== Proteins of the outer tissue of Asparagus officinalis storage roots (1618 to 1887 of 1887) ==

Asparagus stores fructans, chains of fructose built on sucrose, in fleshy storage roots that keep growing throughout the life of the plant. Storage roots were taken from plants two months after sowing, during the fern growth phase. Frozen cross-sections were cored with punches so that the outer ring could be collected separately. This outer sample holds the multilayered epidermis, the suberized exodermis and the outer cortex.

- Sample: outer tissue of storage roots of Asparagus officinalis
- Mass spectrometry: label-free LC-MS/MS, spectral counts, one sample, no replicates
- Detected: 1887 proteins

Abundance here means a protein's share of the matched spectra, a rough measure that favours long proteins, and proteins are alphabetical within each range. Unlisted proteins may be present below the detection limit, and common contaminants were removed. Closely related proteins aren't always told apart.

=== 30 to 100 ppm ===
alpha-1,4 glucan phosphorylase L isozyme, chloroplastic/amyloplastic isoform X1 (1150668547); non-specific lipid-transfer protein-like 1 (1150669333); ATP-dependent Clp protease proteolytic subunit 3, chloroplastic (1150672094); uncharacterized protein At2g17340-like isoform X1 (1150672365); uncharacterized protein LOC109847090 (1150672617); ADP-ribosylation factor GTPase-activating protein AGD12-like isoform X1 (1150672793); glucan endo-1,3-beta-glucosidase 6-like (1150672846); uncharacterized protein LOC109830026, partial (1150673221); probable sodium/metabolite cotransporter BASS5, chloroplastic, partial (1150673648); protein WVD2-like 4 (1150674992); N-carbamoylputrescine amidase (1150676897); agmatine deiminase (1150676983); ruBisCO large subunit-binding protein subunit alpha (1150677259); scopoletin glucosyltransferase-like isoform X2 (1150677398); protein argonaute 1B-like (1150677942); 60S ribosomal protein L31-like (1150678069); coatomer subunit zeta-2-like isoform X1 (1150678869); single-stranded DNA-binding protein WHY1, chloroplastic-like isoform X1 (1150679899); acyl-protein thioesterase 1 homolog 1-like isoform X1 (1150680096); bifunctional phosphatase IMPL2, chloroplastic-like (1150680576); protein transport protein Sec24-like At3g07100 (1150680802); protein decapping 5-like isoform X1 (1150680920); signal recognition particle 54 kDa protein 2 (1150681605); heat shock cognate 70 kDa protein-like (1150682163); delta-1-pyrroline-5-carboxylate synthase-like isoform X1 (1150682600); monothiol glutaredoxin-S12, chloroplastic isoform X2 (1150683004); premnaspirodiene oxygenase-like (1150683204); chromatin assembly factor 1 subunit A-B-like (1150683369).
ubiquitin-fold modifier 1 (1150684087); UDP-glycosyltransferase 87A2-like (1150686157); cytochrome b-c1 complex subunit Rieske-4, mitochondrial-like (1150686431); nucleolar protein 56-like (1150686907); ABC transporter C family member 14-like (1150687372); CTP synthase-like (1150687506); uncharacterized protein LOC109831943 (1150687722); uncharacterized protein LOC109832641 (1150689014); probable splicing factor 3A subunit 1 (1150689152); glutathione transferase GST 23-like isoform X1 (1150689598); phosphoribosylaminoimidazole-succinocarboxamide synthase, chloroplastic-like (1150689604); YTH domain-containing family protein 2-like (1150690071); homocysteine S-methyltransferase 2-like (1150690166); uncharacterized protein DDB_G0290685-like (1150690648); uncharacterized protein LOC109833207 (1150690786); probable protein phosphatase 2C 62 (1150691474); transmembrane 9 superfamily member 3-like (1150691763); glutamate decarboxylase (1150691771); proteasome subunit alpha type-5-like (1150692071); uclacyanin 1-like (1150692273); NAP1-related protein 2-like isoform X1 (1150692730); glycine-rich RNA-binding protein RZ1C isoform X1 (1150693263); thioredoxin H1 (1150693285); L-galactose dehydrogenase (1150693909); signal recognition particle subunit SRP68-like (1150694029); betaine aldehyde dehydrogenase 2, mitochondrial-like (1150696598); NEDD8 ultimate buster 1 (1150696720); glycolipid transfer protein 1 (1150697796).
CLIP-associated protein (1150698119); uncharacterized protein LOC109836526 (1150698327); polypyrimidine tract-binding protein homolog 3-like isoform X1 (1150698401); callose synthase 9 (1150698508); uricase-2 isozyme 1 (1150699143); 4-hydroxy-tetrahydrodipicolinate reductase 1, chloroplastic-like (1150699308); ATPase family AAA domain-containing protein 3-like (1150699633); probable tocopherol O-methyltransferase, chloroplastic (1150699724); cysteine--tRNA ligase, chloroplastic/mitochondrial-like (1150699808); filament-like plant protein 4 (1150699816); small heat shock protein, chloroplastic (1150699835); uncharacterized protein LOC109837389 (1150700780); uncharacterized protein LOC109837428 (1150700876); 2-isopropylmalate synthase A-like (1150701410); PTI1-like tyrosine-protein kinase 3 (1150701412); probable glucan endo-1,3-beta-glucosidase A6 (1150701595); glutathione S-transferase F10-like (1150702026); probable serine/threonine-protein kinase At4g35230 (1150702072); probable methyltransferase PMT26 (1150702502); ras-related protein RABD1 (1150702568); peroxidase 47-like (1150704939); uncharacterized protein LOC109839684 (1150706093); uncharacterized protein LOC109840396 (1150707845); AMP deaminase isoform X1 (1150708329); profilin-like (1150708450); cytochrome B5-like protein isoform X1 (1150708561); TBCC domain-containing protein 1-like (1150709237); vesicle-fusing ATPase-like (1150709325).
probable serine/threonine-protein kinase DDB_G0276461 (1150709484); cysteine protease XCP1-like (1150709508); phosphoenolpyruvate phosphatase-like (1150709979); protein FLX-like 4 (1150710387); nudix hydrolase 3 (1150712184); probable methionine--tRNA ligase (1150712416); mexicain-like (1150713601); calreticulin-like (1150714237); acyl-coenzyme A oxidase 4, peroxisomal-like (1150714280); uncharacterized protein LOC109843400 (1150714549); uncharacterized protein LOC109843720 (1150715253); annexin D8-like (1150715642); ultraviolet-B receptor UVR8-like (1150716292); U5 small nuclear ribonucleoprotein 40 kDa protein (1150716661); nucleosome assembly protein 1 (1150717448); uncharacterized protein LOC109844848 (1150718019); UDP-N-acetylglucosamine diphosphorylase 1-like isoform X1 (1150718111); 3-oxoacyl-[acyl-carrier-protein] synthase I, chloroplastic, partial (1150722056); protein FLX-like 3 (1150722684); heterogeneous nuclear ribonucleoprotein Q-like (1150724275); tetraspanin-3 (1150724521); uncharacterized protein LOC109848214 (1150724764); transcription factor Pur-alpha 1-like (1150726469); pre-mRNA-splicing factor SYF1 (1150727030); protein disulfide-isomerase-like (1150727116); oxalate--CoA ligase (1150727288); uncharacterized protein LOC109849702 (1150728713); signal peptidase complex catalytic subunit SEC11A-like (1150729983).
mRNA-decapping enzyme subunit 2-like, partial (1150730006); epidermal growth factor receptor substrate 15-like (1150731857); pathogenesis-related protein 1-like (1150731916); uncharacterized protein LOC109851226 (1150732194); branched-chain-amino-acid aminotransferase 5, chloroplastic-like (1150732470); phosphatidylinositol 3,4,5-trisphosphate 3-phosphatase and protein-tyrosine-phosphatase PTEN2A (1150733559); synaptotagmin-5-like (1150733812); histone-lysine N-methyltransferase, H3 lysine-9 specific SUVH3-like (1150734016); protein SLOW GREEN 1, chloroplastic-like (1150734118); probable histone-arginine methyltransferase CARM1 (1150734495); chaperonin CPN60-like 2, mitochondrial (1150734518); claspin (1150734917); histidinol-phosphate aminotransferase, chloroplastic-like (1150735001); sucrose-phosphatase 2-like (1150735347); inactive protein RESTRICTED TEV MOVEMENT 2-like (1150735794); triosephosphate isomerase, cytosolic-like isoform X1 (1150735938); non-specific lipid-transfer protein 1-like (1150735965); NADH dehydrogenase [ubiquinone] iron-sulfur protein 4, mitochondrial-like (1150736229); inositol monophosphatase 3-like (1150736429); alpha-mannosidase 2 (1150737412); ATP phosphoribosyltransferase 1, chloroplastic-like (1150738673); protein YLS3-like (1150739177); probable ubiquitin conjugation factor E4 (1150739402); proteasome subunit beta type-3 (1150739529); caffeic acid 3-O-methyltransferase-like isoform X1 (1150739747); tetratricopeptide repeat protein 1 isoform X2 (1150739764); peptidyl-prolyl cis-trans isomerase FKBP20-1-like (1150740236); protein MODIFIER OF SNC1 11-like (1150740644).
uncharacterized protein LOC109822722 isoform X1 (1150740879); branched-chain-amino-acid aminotransferase 5, chloroplastic-like (1150741144); protein TPLATE isoform X1 (1150742678); long chain acyl-CoA synthetase 9, chloroplastic (1150743076); very-long-chain 3-oxoacyl-CoA reductase 1-like (1150743351); dihydrolipoyllysine-residue acetyltransferase component 5 of pyruvate dehydrogenase complex, chloroplastic (1150743651); eukaryotic translation initiation factor 4E-1-like (1150744046); uncharacterized protein LOC109824166 (1150744211); mitochondrial outer membrane protein porin 6 (1150744634); protein phosphatase methylesterase 1 isoform X1 (1150744713); 1-aminocyclopropane-1-carboxylate oxidase (1150745478); beta-galactosidase 15 isoform X1 (1150745863); sorting nexin 1-like (1150747676); ankyrin repeat and SAM domain-containing protein 6-like isoform X1 (1150747720); UMP-CMP kinase 4-like isoform X1 (1150748220); copper chaperone for superoxide dismutase, chloroplastic (1150748387); B-cell receptor-associated protein 31-like (1150748892); selenoprotein F (1150749340); uncharacterized protein LOC109826876 (1150750558).

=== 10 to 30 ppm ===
uncharacterized protein LOC109827089 isoform X2 (1150668603); CO(2)-response secreted protease-like (1150668709); glutathione S-transferase 3-like (1150668770); probable alpha,alpha-trehalose-phosphate synthase (1150669339); pentatricopeptide repeat-containing protein At1g80270, mitochondrial-like (1150669410); (+)-neomenthol dehydrogenase-like (1150669970); uncharacterized protein LOC109828170 (1150670881); endoplasmic reticulum-Golgi intermediate compartment protein 3-like isoform X1 (1150670930); subtilisin-like protease SBT1.3 (1150671307); nucleolin 1 (1150672320); outer envelope pore protein 16-3, chloroplastic/mitochondrial-like (1150672361); gamma-glutamyl hydrolase 2-like (1150672662); nuclear transcription factor Y subunit C-6-like, partial (1150672787); uncharacterized protein LOC109826431 (1150672943); protein RER1B-like (1150672957); UBP1-associated protein 2C (1150673205); putative uncharacterized protein DDB_G0294196 (1150673207); ras GTPase-activating protein-binding protein 1 (1150673369); bet1-like SNARE 1-1 (1150677204); protein odr-4 homolog (1150677716); stem-specific protein TSJT1-like (1150677741); uncharacterized protein LOC109822573 isoform X2 (1150678453); AP-2 complex subunit alpha-2-like (1150679111); serine/threonine-protein phosphatase PP1 (1150679315); bifunctional protein FolD 4, chloroplastic-like isoform X1 (1150679604); uncharacterized protein LOC109828907 (1150680544); Golgi to ER traffic protein 4 homolog (1150683171); ferritin-4, chloroplastic-like (1150683320); 2-alkenal reductase (NADP(+)-dependent)-like (1150683710).
cell division protein FtsZ homolog 2-1, chloroplastic-like (1150684184); monodehydroascorbate reductase-like (1150684240); ATP-dependent (S)-NAD(P)H-hydrate dehydratase isoform X1 (1150687090); ATP-dependent Clp protease proteolytic subunit-related protein 2, chloroplastic (1150689681); uncharacterized protein LOC109833001 (1150690186); 2-methyl-6-phytyl-1,4-hydroquinone methyltransferase 1, chloroplastic (1150690247); protein CROWDED NUCLEI 4-like (1150690749); glutamate--glyoxylate aminotransferase 2 (1150691398); SH3 domain-containing protein 3 (1150691503); alkaline ceramidase 3 (1150693875); uncharacterized protein PHLOEM PROTEIN 2-LIKE A4-like (1150696014); protein IQ-DOMAIN 31-like (1150696442); monosaccharide-sensing protein 2-like (1150698521); 40S ribosomal protein S3-3-like (1150699673); nucleolin-like isoform X1 (1150699867); serine carboxypeptidase-like (1150700205); 24-methylenesterol C-methyltransferase 2-like (1150704470); 50S ribosomal protein L21, mitochondrial-like (1150706627); tetraspanin-8-like (1150708167); bifunctional pinoresinol-lariciresinol reductase 2-like (1150708448); chaperone protein dnaJ 15 (1150708623); transcription initiation factor IIF subunit alpha (1150709467); uncharacterized protein LOC109841191 (1150710078); probable GDP-L-fucose synthase 1 (1150710361); probable protein phosphatase 2C 59 (1150710534); probable AMP deaminase (1150710914); flowering time control protein FCA-like (1150712570); cytochrome P450 CYP73A100-like, partial (1150712694); probable manganese-transporting ATPase PDR2 (1150713059).
putative 4-hydroxy-4-methyl-2-oxoglutarate aldolase 3 isoform X1 (1150714566); huntingtin-interacting protein K (1150715287); chaperone protein dnaJ 10-like (1150715447); glucan endo-1,3-beta-glucosidase 6-like isoform X2 (1150715524); fructose-1,6-bisphosphatase, chloroplastic isoform X1 (1150716761); syntaxin-71-like (1150719663); (-)-alpha-terpineol synthase-like isoform X1 (1150721196); gamma-interferon-inducible lysosomal thiol reductase-like (1150721906); conserved oligomeric Golgi complex subunit 1 (1150723446); probable apyrase 1 (1150724634); DEAD-box ATP-dependent RNA helicase 8-like (1150724644); peroxisomal (S)-2-hydroxy-acid oxidase GLO4-like (1150724748); uncharacterized protein LOC109848874 (1150726706); 60S acidic ribosomal protein P1-like (1150728104); plant intracellular Ras-group-related LRR protein 6 (1150728210); uncharacterized protein LOC109850149 (1150729771); uncharacterized protein LOC109850290 (1150730137); cationic peroxidase 1-like (1150730849); ubiquitin carboxyl-terminal hydrolase 2-like (1150731023); phenylalanine--tRNA ligase beta subunit, cytoplasmic (1150732121); UDP-glucose 4-epimerase GEPI48-like (1150732458); mitogen-activated protein kinase 6 (1150732806); V-type proton ATPase subunit C-like (1150733054); aldose 1-epimerase (1150733229); probable transcription factor At4g00390 (1150734491); sucrose synthase 7-like isoform X1 (1150734501); probable nucleoredoxin 1 (1150734641); transcription elongation factor SPT6 homolog (1150734771); probable nucleoredoxin 1 (1150734779).
acyl-protein thioesterase 2-like (1150735107); probable protein phosphatase 2C 55 (1150736059); uncharacterized protein LOC109820359 isoform X1 (1150736219); erlin-2-B isoform X1 (1150736827); glutathione S-transferase U17-like (1150739171); chorismate mutase 3, chloroplastic-like (1150740980); mannose-1-phosphate guanyltransferase alpha-like (1150741341); aldehyde dehydrogenase family 3 member H1-like (1150742858); probable E3 ubiquitin-protein ligase ARI8 isoform X1 (1150743126); protein TIC 40, chloroplastic-like (1150743228); ras GTPase-activating protein-binding protein 1-like (1150743483); mRNA-decapping enzyme-like protein isoform X1 (1150743780); serine carboxypeptidase-like 42 (1150744533); SAL1 phosphatase-like isoform X1 (1150744588); angio-associated migratory cell protein (1150744858); cytochrome P450 71A9-like (1150745808); basic leucine zipper and W2 domain-containing protein 2-like (1150745962); putative RNA-binding protein Luc7-like 1 isoform X1 (1150746006); alkaline/neutral invertase CINV2-like (1150746593); U2 small nuclear ribonucleoprotein A' (1150747450); nuclear pore complex protein GP210 (1150748074); senescence-specific cysteine protease SAG39-like (1150748595); protein transport protein SEC23-like (1150749848); uncharacterized protein LOC109826933 (1150750652).